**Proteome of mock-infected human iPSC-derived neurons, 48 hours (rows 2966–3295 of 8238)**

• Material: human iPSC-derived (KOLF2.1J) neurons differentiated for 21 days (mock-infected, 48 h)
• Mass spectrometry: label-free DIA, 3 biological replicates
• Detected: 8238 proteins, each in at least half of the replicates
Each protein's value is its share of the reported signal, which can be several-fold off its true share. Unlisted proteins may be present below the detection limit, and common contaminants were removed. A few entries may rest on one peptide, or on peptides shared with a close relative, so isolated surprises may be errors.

NEMF: 28 ppm; SAFB2: 28 ppm; MRPL23: 28 ppm; SKIC3: 28 ppm; CYLD: 28 ppm; GYG1: 28 ppm; GCH1: 28 ppm; PTPN5: 28 ppm; EVI5L: 28 ppm; ERMP1: 28 ppm; TLE1/TLE4: 28 ppm; PTPRG: 28 ppm; CLIP3: 28 ppm; TRAF6: 28 ppm; USP39: 28 ppm; SH2B2: 28 ppm; COX7A2L: 28 ppm; MRTO4: 28 ppm; POMGNT2: 28 ppm; CNR1: 28 ppm; SETD3: 28 ppm; DGKE: 28 ppm; THUMPD3: 28 ppm; CNOT3: 28 ppm; ERLEC1: 28 ppm; DCC: 28 ppm.
DHTKD1: 28 ppm; TSPAN18: 28 ppm; ISL1: 28 ppm; RBM26: 27 ppm; L2HGDH: 27 ppm; HCCS: 27 ppm; EPPK1: 27 ppm; KCTD12: 27 ppm; AMT: 27 ppm; MRPS30: 27 ppm; PRRC2C: 27 ppm; GOLGA7B: 27 ppm; PDCD10: 27 ppm; ATP2C1: 27 ppm; WDR20: 27 ppm; TRMT112: 27 ppm; EMC6: 27 ppm; MACROD2: 27 ppm; POGZ: 27 ppm; APBB1: 27 ppm; C2CD2L: 27 ppm; PSD3: 27 ppm; NRM: 27 ppm; SLC25A46: 27 ppm; DPP7: 27 ppm; PPP3R1: 27 ppm.
TTC9C: 27 ppm; GLYR1: 27 ppm; CTTNBP2NL: 27 ppm; FBXO7: 27 ppm; TIGAR: 27 ppm; SDHC: 27 ppm; WDR5: 27 ppm; NUP54: 27 ppm; GNG3: 27 ppm; POLR1C: 27 ppm; IWS1: 27 ppm; JAM3: 27 ppm; SLAIN2: 27 ppm; FBXL18: 27 ppm; TUSC2: 27 ppm; GMIP: 27 ppm; GOLPH3: 27 ppm; NUDT19: 27 ppm; TGFBRAP1: 27 ppm; PRPF4: 27 ppm; TTL: 27 ppm; PEA15: 27 ppm; ARMC9: 27 ppm; PIP4K2C: 27 ppm; ROCK2: 27 ppm; MET: 27 ppm.
PRPF38B: 27 ppm; NCSTN: 27 ppm; EEA1: 27 ppm; SPIRE1: 27 ppm; ATP4A: 27 ppm; WDR41: 27 ppm; MEMO1: 27 ppm; SUPT5H: 27 ppm; MCM5: 27 ppm; CEP97: 27 ppm; DDHD2: 27 ppm; INPP5A: 27 ppm; RANBP2/RGPD5/RGPD8: 27 ppm; FNBP1: 27 ppm; MRPS31: 27 ppm; DPCD: 27 ppm; PHACTR4: 27 ppm; COMTD1: 27 ppm; PRP4K: 27 ppm; DVL1: 27 ppm; MAP2K7: 27 ppm; MRPS15: 26 ppm; SYT13: 26 ppm; CRYZL1: 26 ppm; SNX15: 26 ppm; RNGTT: 26 ppm.
NT5DC3: 26 ppm; RPLP2: 26 ppm; GGT7: 26 ppm; MICOS13: 26 ppm; RABEP1: 26 ppm; ALDH1L1/ALDH1L2: 26 ppm; DNER: 26 ppm; POLR2B: 26 ppm; CDC16: 26 ppm; PPP4C: 26 ppm; POMK: 26 ppm; CYFIP1: 26 ppm; DISP2: 26 ppm; POLDIP3: 26 ppm; EPN2: 26 ppm; MAL2: 26 ppm; VPS28: 26 ppm; BTF3: 26 ppm; CPLX2: 26 ppm; LRRC4: 26 ppm; KIFBP: 26 ppm; SMC1A: 26 ppm; NF2: 26 ppm; IFT25: 26 ppm; SART1: 26 ppm; SNF8: 26 ppm.
GOLGA3: 26 ppm; NTNG2: 26 ppm; EXOSC4: 26 ppm; CPSF1: 26 ppm; TRAPPC6B: 26 ppm; HECTD3: 26 ppm; PPT2: 26 ppm; ARL2BP: 26 ppm; KLHL9/KLHL13: 26 ppm; METTL9: 26 ppm; RBMXL1: 26 ppm; TMSB15B/TMSB15A: 26 ppm; SEC23B: 26 ppm; ADGB: 26 ppm; MRPS35: 26 ppm; KHDRBS3: 26 ppm; MOB2: 26 ppm; PUM1: 26 ppm; DACH1: 26 ppm; PIK3R1: 26 ppm; MORC2: 26 ppm; EIPR1: 26 ppm; M6PR: 26 ppm; B4GAT1: 26 ppm; VPS26C: 26 ppm; NAA30: 26 ppm.
MRPS6: 26 ppm; UBXN4: 26 ppm; GIPC1/GIPC3: 26 ppm; BDNF: 26 ppm; NRBP2: 26 ppm; METTL14: 26 ppm; HCN3/HCN1/HCN4: 26 ppm; DUSP12: 25 ppm; ADNP: 25 ppm; HSPA14: 25 ppm; ACVR2A/ACVR2B: 25 ppm; BTBD17: 25 ppm; SPOCK1: 25 ppm; ALG5: 25 ppm; CD59: 25 ppm; KAZN: 25 ppm; GOLGA7/GOLGA7B: 25 ppm; TUBGCP3: 25 ppm; GTPBP4: 25 ppm; TCEAL2: 25 ppm; HIKESHI: 25 ppm; POGLUT1: 25 ppm; CERS1: 25 ppm; KDSR: 25 ppm; OGDHL: 25 ppm; HYCC2: 25 ppm.
GUCY1B1: 25 ppm; ANKHD1/ANKRD17: 25 ppm; YME1L1: 25 ppm; UFL1: 25 ppm; NUDCD2: 25 ppm; CPT1C: 25 ppm; PTK7: 25 ppm; CSTF3: 25 ppm; ZNF428: 25 ppm; FHIP2A: 25 ppm; ARFGEF3: 25 ppm; AIG1: 25 ppm; SNX24/SNX22: 25 ppm; DTNA: 25 ppm; ABCF3: 25 ppm; NUP88: 25 ppm; LPCAT3: 25 ppm; CLCN4: 25 ppm; SELENOI: 25 ppm; ESYT2: 25 ppm; RCN1: 25 ppm; RDH13: 25 ppm; NT5DC1: 25 ppm; NGLY1: 25 ppm; ANTXR1/ANTXR2: 25 ppm; TMEM160: 25 ppm.
MRE11: 25 ppm; PSME2: 25 ppm; BABAM1: 25 ppm; FBXL15: 25 ppm; RAF1: 25 ppm; ANOS1: 25 ppm; STX5: 25 ppm; POLR2E: 25 ppm; NAA25: 25 ppm; TPMT: 25 ppm; RPTOR: 25 ppm; LIPA: 25 ppm; METTL13: 25 ppm; JMJD7: 25 ppm; THOP1: 25 ppm; LEMD2: 25 ppm; PLCB4: 25 ppm; NAGA: 25 ppm; GAK: 25 ppm; PIAS4: 25 ppm; MYO6: 25 ppm; TMEM198: 25 ppm; CFDP1: 25 ppm; SDK1: 25 ppm; GBA2: 25 ppm; MRPL2: 25 ppm.
ARMH3: 25 ppm; CARMIL3: 25 ppm; C1QTNF4: 24 ppm; YIF1B: 24 ppm; VRK1: 24 ppm; Mgu: 24 ppm; TXNDC12: 24 ppm; UBXN7: 24 ppm; BSN: 24 ppm; CCDC43: 24 ppm; CERS4: 24 ppm; ABLIM2: 24 ppm; SIRPB1/SIRPA: 24 ppm; RDH14: 24 ppm; ZNF579: 24 ppm; CASKIN1: 24 ppm; RABGAP1L: 24 ppm; GLDC: 24 ppm; SMCHD1: 24 ppm; UBE4A: 24 ppm; PES1: 24 ppm; PSMD9: 24 ppm; QTRT2: 24 ppm; JPT2: 24 ppm; CRTC1: 24 ppm; VMP1: 24 ppm.
PRPF3: 24 ppm; ARHGEF18: 24 ppm; ATG2B: 24 ppm; PPP1R12A: 24 ppm; PMM2: 24 ppm; TIMP2: 24 ppm; YIF1A: 24 ppm; CDK11B/CDK11A: 24 ppm; POLR2A: 24 ppm; VPS39: 24 ppm; PAK4: 24 ppm; ZNF706: 24 ppm; SIGMAR1: 24 ppm; CETN2: 24 ppm; DOCK4: 24 ppm; SURF6: 24 ppm; LGI2: 24 ppm; SMYD5: 24 ppm; THOC2: 24 ppm; PLEKHA8: 24 ppm; PTPRO: 24 ppm; PAK5/PAK4: 24 ppm; PHF6: 24 ppm; JMJD6: 24 ppm; OGFR: 24 ppm; EHBP1: 24 ppm.
DNAJC10: 24 ppm; SCAPER: 24 ppm; MRPL48: 24 ppm; TECPR1: 24 ppm; STAM: 24 ppm; ACSL6: 24 ppm; RPA1: 24 ppm; RPF2: 24 ppm; MPPED2: 24 ppm; SH2B1: 24 ppm; C19orf12: 24 ppm; ERC2: 24 ppm; CCDC51: 24 ppm; SH3BP4: 24 ppm; VASP: 24 ppm; RAB24: 24 ppm; TMEM87A: 24 ppm; RBM10/RBM5: 24 ppm; GYG2: 24 ppm; ARL4C: 24 ppm; EPHA6/EPHA5/EPHA3: 24 ppm; WDR45: 24 ppm; ATP2B3: 24 ppm; GTF3C1: 24 ppm; SEMA7A: 24 ppm; KGD4: 23 ppm.
ELP3: 23 ppm; REXO2: 23 ppm; GNE: 23 ppm; PFDN4: 23 ppm; CES1: 23 ppm; MPI: 23 ppm; PHF14: 23 ppm; CAND2: 23 ppm; EPN1: 23 ppm; ALG2: 23 ppm; KRT18: 23 ppm; RIMBP2: 23 ppm; GDE1: 23 ppm; TSC22D2: 23 ppm; NUP85: 23 ppm; COLGALT1: 23 ppm; UAP1: 23 ppm; VTI1A: 23 ppm.